**Bsg Basigin, Rattus norvegicus**

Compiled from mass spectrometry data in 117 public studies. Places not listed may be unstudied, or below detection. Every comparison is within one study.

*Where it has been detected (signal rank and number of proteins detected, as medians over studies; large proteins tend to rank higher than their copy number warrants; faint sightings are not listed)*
  blood; rank 65 of 1400 (1 study)
  glomerulus; rank 160 of 6200 (1 study)
  atrial cardiomyocytes; rank 170 of 4400 (1 study)
  kidney tubules; rank 260 of 5900 (1 study)
  primitive heart tube; rank 310 of 7100 (1 study)
  cultured neuronal cells; rank 340 of 6300 (1 study)
  heart primordium; rank 400 of 7200 (1 study)
  left ventricle; rank 400 of 5400 (1 study)
  trigeminal ganglion; rank 420 of 4800 (1 study)
  right ventricle; rank 350 of 3200 (2 studies, 280 to 430)
  kidney; rank 410 of 4000 (6 studies, 280 to 550)
  heart ventricle; rank 310 of 2100 (1 study)
  heart; rank 320 of 2100 (14 studies, middle half 270 to 440)
  R28 cells; rank 470 of 4200 (1 study)
  heart left ventricle; rank 420 of 3300 (5 studies, 330 to 540)
  tibialis anterior muscle; rank 190 of 640 (1 study)
  cardiomyocytes; rank 460 of 3500 (4 studies, 230 to 880)
  retina; rank 180 of 520 (2 studies, 160 to 190)
  cerebellum molecular layer; rank 600 of 5100 (1 study)
  spinal cord; rank 620 of 5500 (4 studies, 420 to 1200)
  muscle; rank 330 of 1400 (1 study)
  neocortex; rank 500 of 3300 (1 study)
  medial amygdala; rank 600 of 4500 (1 study)
  PC12 cells; rank 570 of 3600 (1 study)
  bone marrow mesenchymal stromal cells; rank 830 of 7300 (1 study)
  liver; rank 580 of 3300 (13 studies, middle half 470 to 700)
  spermatids; rank 690 of 4200 (1 study)
  skeletal muscle; rank 540 of 2600 (2 studies, 470 to 620)
  cortical neurons; rank 620 of 3300 (2 studies, 450 to 790)
  primary hepatocytes; rank 500 of 2200 (1 study)
  cerebellar white matter; rank 770 of 4900 (1 study)
  brain; rank 630 of 3200 (9 studies, middle half 460 to 760)
  colon; rank 480 of 1800 (1 study)
  testis; rank 630 of 3000 (4 studies, 480 to 700)
  cardiomyocyte-neuron co-culture; rank 570 of 2500 (1 study)
  cerebral cortex; rank 740 of 3900 (1 study)
  spermatocytes; rank 800 of 4300 (1 study)
  hippocampus; rank 810 of 4200 (10 studies, middle half 550 to 1100)
  Sertoli cells; rank 850 of 4400 (1 study)
  plantaris muscle; rank 430 of 1100 (1 study)
  right atrium; rank 1000 of 5700 (1 study)
  C6 cells; rank 450 of 1100 (2 studies, 390 to 500)
  left atrium; rank 1100 of 5600 (1 study)
  visual cortex; rank 700 of 1900 (1 study)
  spinal dorsal horn; rank 700 of 1700 (1 study)
  NR8383 cells; rank 1000 of 3700 (2 studies, 520 to 1600)
  cardiac fibroblasts; rank 920 of 2800 (1 study)
  medial prefrontal cortex; rank 1200 of 4500 (1 study)
  ovary; rank 900 of 2400 (1 study)
  INS-1E cells; rank 1900 of 10000 (1 study)
  spleen; rank 1000 of 2600 (1 study)
  submandibular gland; rank 1300 of 4700 (1 study)
  nucleus accumbens; rank 1500 of 5900 (2 studies, 1400 to 1700)
  lung; rank 1400 of 5100 (3 studies, 1300 to 1700)
  cochlea; rank 970 of 2000 (1 study)
  RCS cells; rank 1300 of 3400 (1 study)
  thymus; rank 1400 of 3800 (1 study)
  urine; rank 960 of 1900 (1 study)
  oligodendrocyte precursor cells; rank 1500 of 3400 (1 study)
  neurointermediate lobe of pituitary; rank 2300 of 7400 (2 studies, 1400 to 3200)
  astrocytes; rank 1700 of 3700 (1 study)
  INS-1 cells; rank 2000 of 5000 (1 study)
  frontal cortex; rank 2200 of 5800 (2 studies, 1400 to 2900)
  lateral septum; rank 1900 of 3800 (1 study)
  INS-1 832/13 cells; rank 1800 of 3200 (1 study)

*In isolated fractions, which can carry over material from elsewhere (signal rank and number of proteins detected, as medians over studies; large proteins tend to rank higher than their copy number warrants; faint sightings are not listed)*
  cortical neurons, cell surface; rank 10 of 830 (1 study)
  PC12 cells, culture medium; rank 210 of 1600 (2 studies, 120 to 300)
  cultured neuronal cells, culture medium; rank 360 of 2900 (1 study)
  L6 myoblasts, membranes; rank 530 of 6200 (1 study)
  hippocampus, synaptoneurosomes; rank 420 of 3800 (1 study)
  brain, synaptic vesicles; rank 590 of 3200 (1 study)
  cultured neurons, membranes; rank 520 of 2300 (1 study)
  right ventricle, mitochondria; rank 560 of 2500 (1 study)
  hippocampus, synaptosomes; rank 540 of 2100 (1 study)
  liver, microsomes; rank 860 of 5400 (1 study)
  striatum, membranes; rank 630 of 2400 (1 study)
  INS-1E cells, membranes; rank 1300 of 9300 (1 study)
  INS-1E cells, nucleus; rank 1600 of 9300 (1 study)

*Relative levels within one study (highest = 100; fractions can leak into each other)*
  left ventricle 100, right ventricle 95, right atrium 28, left atrium 23
  heart 100, kidney 58, liver 55, brain 44, down to lung 5
  kidney 100, testis 55, skeletal muscle 54, lung 15
  kidney 100, liver 61, brain 39, testis 33
  microvascular fragment spheroids 100, angiotumoroids 96, tumor cell spheroids 17
  fractions of INS-1E cells: nucleus 100, membranes 91, whole 63, cytoplasm 5

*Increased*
  angiotumoroids of primary rat breast tumor cells co-cultured with adipose-derived microvascular fragments in low-attachment culture vs spheroids of primary rat breast tumor cells grown in low-attachment culture; angiotumoroid (tumor cells plus microvascular fragments) vs tumor cell spheroid: 5.2-fold (n=4)
  membrane-enriched fraction of rat L6 myoblast cell line differentiated into myotubes; 1 day of differentiation vs undifferentiated myoblasts: 1.4-fold (n=3)
  membrane-enriched fraction of rat L6 myoblast cell line differentiated into myotubes; 3 days of differentiation vs undifferentiated myoblasts: 1.5-fold (n=3)
  membrane-enriched fraction of rat L6 myoblast cell line differentiated into myotubes; 7-day myotubes vs undifferentiated myoblasts: 1.4-fold (n=3)
  rat alveolar macrophage NR8383 cells; iE-DAP (24 h) vs untreated: 1.8-fold (n=4)
  primary oligodendrocyte precursor cells from neonatal rat cortex, differentiated in culture; 6 days of differentiation vs undifferentiated: 2.2-fold (n=2)

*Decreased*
  rat INS-1E insulinoma cells; thapsigargin 200 nM (4 h) vs untreated: 1.9-fold (n=2)
  rat INS-1E insulinoma cells; thapsigargin 200 nM (16 h) vs untreated: 1.8-fold (n=2)
  rat INS-1E insulinoma cells; thapsigargin 200 nM (24 h) vs untreated: 1.9-fold (n=2)
  neonatal rat ventricular myocytes in culture; Tbx18 transduction vs GFP transduction: 1.6-fold (n=5)

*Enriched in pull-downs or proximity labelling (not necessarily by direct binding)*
  streptavidin pull-downs of pacSph-labelled sphingolipid-protein complexes from Sgpl1-knockout rat Ins1E cells; UV crosslinking vs no UV, after pacSph labelling: 7.9-fold (n=4, technical repeats)

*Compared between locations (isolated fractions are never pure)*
  Rattus norvegicus brain; synaptic vesicle fraction vs synaptosome fraction: 3.8-fold lower (n=3)
  Rattus norvegicus; cardiac fibroblasts vs cardiomyocytes: 2.5-fold lower (n=3)
  Rattus norvegicus INS-1E cells; cytoplasm vs total lysate: 16-fold lower (n=3)
  Rattus norvegicus; kidney vs lung: 13-fold higher (n=8, technical repeats)
  Rattus norvegicus; kidney vs liver: 1.6-fold higher (n=3)
  heart tissue of rats; left atrium vs left ventricle: 4.3-fold lower (n=3)
  Rattus norvegicus; lung vs kidney: 7.1-fold lower (n=4)
  heart tissue of rats; right atrium vs right ventricle: 3.4-fold lower (n=3)
  Rattus norvegicus; skeletal muscle vs heart: 2.5-fold lower (n=8, technical repeats)
  Rattus norvegicus; leg muscle vs kidney: 1.7-fold lower (n=4)
  Rattus norvegicus; testis vs kidney: 1.7-fold lower (n=4)
  Rattus norvegicus; testis vs liver: 1.7-fold lower (n=3)